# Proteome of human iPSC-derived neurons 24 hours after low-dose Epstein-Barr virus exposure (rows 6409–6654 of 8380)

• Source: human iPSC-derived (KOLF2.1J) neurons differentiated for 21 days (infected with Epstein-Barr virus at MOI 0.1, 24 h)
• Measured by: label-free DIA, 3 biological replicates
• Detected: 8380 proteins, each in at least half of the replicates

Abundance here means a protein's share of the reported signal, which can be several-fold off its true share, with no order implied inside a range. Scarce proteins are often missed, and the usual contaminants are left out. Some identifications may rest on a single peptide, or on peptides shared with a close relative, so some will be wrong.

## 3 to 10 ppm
symbol	description
ABCA5	Cholesterol transporter ABCA5
ABCB6	ATP-binding cassette sub-family B member 6
ACSF2	Medium-chain acyl-CoA ligase ACSF2, mitochondrial
ADCK5	Uncharacterized aarF domain-containing protein kinase 5
ADGRB1	Adhesion G protein-coupled receptor B1
AFTPH	Aftiphilin
ALG13	UDP-N-acetylglucosamine transferase subunit ALG13
ANAPC10	Anaphase-promoting complex subunit 10
ARL14EP	ARL14 effector protein
ATRAID	All-trans retinoic acid-induced differentiation factor
ATRNL1	Attractin-like protein 1
B2M	Beta-2-microglobulin
B3GLCT	Beta-1,3-glucosyltransferase
BAD	Bcl2-associated agonist of cell death
BBS9	Protein PTHB1
BCLAF3	BCLAF1 and THRAP3 family member 3
BIVM	Basic immunoglobulin-like variable motif-containing protein
BRD2	Bromodomain-containing protein 2
BRD7	Bromodomain-containing protein 7
BRD9	Bromodomain-containing protein 9
BRWD3	Bromodomain and WD repeat-containing protein 3
BTBD1/BTBD2	BTB/POZ domain-containing protein 1
BTD	Biotinidase
C19orf47	Uncharacterized protein C19orf47
C5orf24	UPF0461 protein C5orf24
CACNA1H	Voltage-dependent T-type calcium channel subunit alpha-1H
CAPN10	Calpain-10
CARMIL1	F-actin-uncapping protein LRRC16A
CASP5	Caspase-5
CCDC106	Coiled-coil domain-containing protein 106
CCDC136	Coiled-coil domain-containing protein 136
CCDC86	Coiled-coil domain-containing protein 86
CD46	Membrane cofactor protein
CDK13	Cyclin-dependent kinase 13
CFI	Complement factor I
CHD1L	Chromodomain-helicase-DNA-binding protein 1-like
CHD6	Chromodomain-helicase-DNA-binding protein 6
CHPF2	Chondroitin sulfate glucuronyltransferase
CHST10	Carbohydrate sulfotransferase 10
CHSY1	Chondroitin sulfate synthase 1
CLEC3B	Tetranectin
CNEP1R1	Nuclear envelope phosphatase-regulatory subunit 1
COLGALT2	Procollagen galactosyltransferase 2
CST3	Cystatin-C
CTDSPL2	CTD small phosphatase-like protein 2
CUSTOS	Protein CUSTOS
CYP7B1	Cytochrome P450 7B1
DENND1B	DENN domain-containing protein 1B
DENND6A	Protein DENND6A
DHX34	Probable ATP-dependent RNA helicase DHX34
DNMBP	Dynamin-binding protein
DOCK1	Dedicator of cytokinesis protein 1
DPY19L1	Protein C-mannosyl-transferase DPY19L1
DROSHA	Ribonuclease 3
DUS1L	tRNA-dihydrouridine(16/17) synthase [NAD(P)(+)]-like
DUSP22	Dual specificity protein phosphatase 22
ELAC1	Zinc phosphodiesterase ELAC protein 1
EPS15	Epidermal growth factor receptor substrate 15
ERAL1	GTPase Era, mitochondrial
ERCC6	Chimeric ERCC6-PGBD3 protein
ERO1B	ERO1-like protein beta
ESF1	ESF1 homolog
EZH2	Histone-lysine N-methyltransferase EZH2
FADD	FAS-associated death domain protein
FADS3	Fatty acid desaturase 3
FAH	Fumarylacetoacetase
FAM221A	Protein FAM221A
FANCD2	Fanconi anemia group D2 protein
FBXL17	F-box/LRR-repeat protein 17
FBXL4	F-box/LRR-repeat protein 4
FBXO6	F-box only protein 6
FHOD3	FH1/FH2 domain-containing protein 3
FRMPD4	FERM and PDZ domain-containing protein 4
FXN	Frataxin, mitochondrial
GEMIN8	Gem-associated protein 8
GGA2	ADP-ribosylation factor-binding protein GGA2
GNAT3	Guanine nucleotide-binding protein G(t) subunit alpha-3
GPAM	Glycerol-3-phosphate acyltransferase 1, mitochondrial
GPN3	GPN-loop GTPase 3
GSE1	Genetic suppressor element 1
HACL1	2-hydroxyacyl-CoA lyase 1
HCN1	Potassium/sodium hyperpolarization-activated cyclic nucleotide-gated channel 1
HELZ2	3'-5' exoribonuclease HELZ2
HEMK2	Methyltransferase HEMK2
HIGD1C/HIGD1A	HIG1 domain family member 1C
HIGD2A	HIG1 domain family member 2A, mitochondrial
HS3ST2	Heparan sulfate glucosamine 3-O-sulfotransferase 2
HSD11B1L	Hydroxysteroid 11-beta-dehydrogenase 1-like protein
IFT56	Intraflagellar transport protein 56
IMPACT	Protein IMPACT
INPP5E	Phosphatidylinositol polyphosphate 5-phosphatase type IV
IQSEC3	IQ motif and SEC7 domain-containing protein 3
ITFG2	KICSTOR complex protein ITFG2
ITGAV	Integrin alpha-V
KCTD9	BTB/POZ domain-containing protein KCTD9
KDM2A	Lysine-specific demethylase 2A
KDM8	Bifunctional peptidase and arginyl-hydroxylase JMJD5
KLHDC2	Kelch domain-containing protein 2
KLHL12	Kelch-like protein 12
KLHL13	Kelch-like protein 13
KLHL7	Kelch-like protein 7
KLHL8	Kelch-like protein 8
KRI1	Protein KRI1 homolog
KRIT1	Krev interaction trapped protein 1
L1TD1	LINE-1 type transposase domain-containing protein 1
LAMA1	Laminin subunit alpha-1
LENG8	Leukocyte receptor cluster member 8
LIMCH1	LIM and calponin homology domains-containing protein 1
LRFN4	Leucine-rich repeat and fibronectin type-III domain-containing protein 4
LRRC24	Leucine-rich repeat-containing protein 24
LRRC28	Leucine-rich repeat-containing protein 28
LRRC73	Leucine-rich repeat-containing protein 73
LTV1	Protein LTV1 homolog
MAD2L1BP	MAD2L1-binding protein
MCC	Colorectal mutant cancer protein
MCUR1	Mitochondrial calcium uniporter regulator 1
METTL2A/METTL2B	tRNA N(3)-cytidine methyltransferase METTL2A
MFSD5	Molybdate-anion transporter
MIA2/CTAGE1	Melanoma inhibitory activity protein 2
MID1	E3 ubiquitin-protein ligase Midline-1
MIF4GD	MIF4G domain-containing protein
MOV10	Helicase MOV-10
MPHOSPH6	M-phase phosphoprotein 6
MRFAP1	MORF4 family-associated protein 1
MTERF4	Transcription termination factor 4, mitochondrial
MTMR4	Phosphatidylinositol-3,5-bisphosphate 3-phosphatase MTMR4
MTRF1L	Peptide chain release factor 1-like, mitochondrial
MTSS1	Protein MTSS 1
MVB12A	Multivesicular body subunit 12A
N4BP2	NEDD4-binding protein 2
NAPEPLD	N-acyl-phosphatidylethanolamine-hydrolyzing phospholipase D
NCOR1	Nuclear receptor corepressor 1
NDFIP1	NEDD4 family-interacting protein 1
NDST1	Bifunctional heparan sulfate N-deacetylase/N-sulfotransferase 1
NDUFB1	NADH dehydrogenase [ubiquinone] 1 beta subcomplex subunit 1
NEIL2	Endonuclease 8-like 2
NKTR	NK-tumor recognition protein
NOA1	Nitric oxide-associated protein 1
NOM1	Nucleolar MIF4G domain-containing protein 1
NOP53	Ribosome biogenesis protein NOP53
NRDE2	Nuclear exosome regulator NRDE2
NUAK1	NUAK family SNF1-like kinase 1
NUDT12	NAD-capped RNA hydrolase NUDT12
NUDT8	Mitochondrial coenzyme A diphosphatase NUDT8
NUS1	Dehydrodolichyl diphosphate synthase complex subunit NUS1
OGFOD3	2-oxoglutarate and iron-dependent oxygenase domain-containing protein 3
P4HA2	Prolyl 4-hydroxylase subunit alpha-2
PBK	Lymphokine-activated killer T-cell-originated protein kinase
PCDH17	Protocadherin-17
PCDHA4	Protocadherin alpha-4
PCDHGC4	Protocadherin gamma-C4
PCMTD2	Protein-L-isoaspartate O-methyltransferase domain-containing protein 2
PDF	Peptide deformylase, mitochondrial
PDLIM4	PDZ and LIM domain protein 4
PEX6	Peroxisomal ATPase PEX6
PGGT1B	Geranylgeranyl transferase type-1 subunit beta
PHAX	Phosphorylated adapter RNA export protein
PIGA	Phosphatidylinositol N-acetylglucosaminyltransferase subunit A
PIK3R3	Phosphatidylinositol 3-kinase regulatory subunit gamma
PLEKHB2	Pleckstrin homology domain-containing family B member 2
PLEKHG2	Pleckstrin homology domain-containing family G member 2
PLXNC1	Plexin-C1
PNMA8A	Paraneoplastic antigen-like protein 8A
POLI	DNA polymerase iota
PPP1R12B	Protein phosphatase 1 regulatory subunit 12B
PPP4R3B	Serine/threonine-protein phosphatase 4 regulatory subunit 3B
PRKG2	cGMP-dependent protein kinase 2
PRPF18	Pre-mRNA-splicing factor 18
PRR12	Proline-rich protein 12
PRRT3	Proline-rich transmembrane protein 3
PTPN13	Tyrosine-protein phosphatase non-receptor type 13
PTPRN	Receptor-type tyrosine-protein phosphatase-like N
PXDN	Peroxidasin homolog
QPCT	Glutaminyl-peptide cyclotransferase
QPCTL	Glutaminyl-peptide cyclotransferase-like protein
RAB31	Ras-related protein Rab-31
RAC2	Ras-related C3 botulinum toxin substrate 2
RAD1	Cell cycle checkpoint protein RAD1
RCOR1	REST corepressor 1
REPIN1	DNA-binding protein REPIN1
RGMB	Repulsive guidance molecule B
RIF1	Telomere-associated protein RIF1
RNF152	E3 ubiquitin-protein ligase RNF152
RNF213	E3 ubiquitin-protein ligase RNF213
RRAGB	Ras-related GTP-binding protein B
RRP15	RRP15-like protein
RTKN	Rhotekin
S100A10	Protein S100-A10
S100A11	Protein S100-A11
SEC14L2	SEC14-like protein 2
SENP7	Sentrin-specific protease 7
SHANK3	SH3 and multiple ankyrin repeat domains protein 3
SHFL	Shiftless antiviral inhibitor of ribosomal frameshifting protein
SHMT1	Serine hydroxymethyltransferase, cytosolic
SHROOM3/SHROOM2/SHROOM4	Protein Shroom3
SLC25A19	Mitochondrial thiamine pyrophosphate carrier
SLC35A1	CMP-sialic acid transporter
SLC37A1	Glucose-6-phosphate exchanger SLC37A1
SLC4A10	Sodium-driven chloride bicarbonate exchanger
SLFN5	Schlafen family member 5
SMIM12	Small integral membrane protein 12
SNUPN	Snurportin-1
SNX8	Sorting nexin-8
SPOUT1	28S rRNA (uridine-N(3))-methyltransferase
SPRY2	Protein sprouty homolog 2
STUM	Protein stum homolog
STX2	Syntaxin-2
SUPT20H	Transcription factor SPT20 homolog
SYAP1	Synapse-associated protein 1
SYF2	Pre-mRNA-splicing factor SYF2
SYPL1	Synaptophysin-like protein 1
TACC1	Transforming acidic coiled-coil-containing protein 1
TADA3	Transcriptional adapter 3
TAF5L	TAF5-like RNA polymerase II p300/CBP-associated factor-associated factor 65 kDa subunit 5L
TASOR	Protein TASOR
TBC1D1	TBC1 domain family member 1
TBC1D8	TBC1 domain family member 8
TDRD7	Tudor domain-containing protein 7
TENT4B	Terminal nucleotidyltransferase 4B
TKTL2	Transketolase-like protein 2
TMEM130	Transmembrane protein 130
TMEM131	Transmembrane protein 131
TMEM145	Transmembrane protein 145
TMEM53	Transmembrane protein 53
TNK2	Activated CDC42 kinase 1
TNKS	Poly [ADP-ribose] polymerase tankyrase-1
TRPM4	Transient receptor potential cation channel subfamily M member 4
TTC4	Tetratricopeptide repeat protein 4
TXNL4B	Thioredoxin-like protein 4B
UBE2E3	Ubiquitin-conjugating enzyme E2 E3
UBL4A	Ubiquitin-like protein 4A
UEVLD	Ubiquitin-conjugating enzyme E2 variant 3
USP27X	Ubiquitin carboxyl-terminal hydrolase 27
UTP11	Probable U3 small nucleolar RNA-associated protein 11
VCPKMT	Protein N-lysine methyltransferase METTL21D
VHL	von Hippel-Lindau disease tumor suppressor
WASHC3	WASH complex subunit 3
WDR59	GATOR2 complex protein WDR59
WHR1	Winged helix repair factor 1
YPEL5	Protein yippee-like 5
ZBTB16	Zinc finger and BTB domain-containing protein 16
ZC3H12C	Probable ribonuclease ZC3H12C
ZFAND2B	AN1-type zinc finger protein 2B
ZFYVE27	Protrudin
ZKSCAN1	Zinc finger protein with KRAB and SCAN domains 1
ZNF800	Zinc finger protein 800